# ATPase, H+ transporting, lysosomal 31kDa, V1 subunit E1 (atp6v1e1) in Xenopus tropicalis [F7B185]

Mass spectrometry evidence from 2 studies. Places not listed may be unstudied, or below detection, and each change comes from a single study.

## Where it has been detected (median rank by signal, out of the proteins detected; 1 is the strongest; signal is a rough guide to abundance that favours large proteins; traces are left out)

* embryo — rank 470 of 1900 (1 study)
* toe tip with claw — rank 1000 of 2100 (1 study)
* toe tip — rank 1200 of 2300 (1 study)
* back skin — rank 1200 of 2100 (1 study)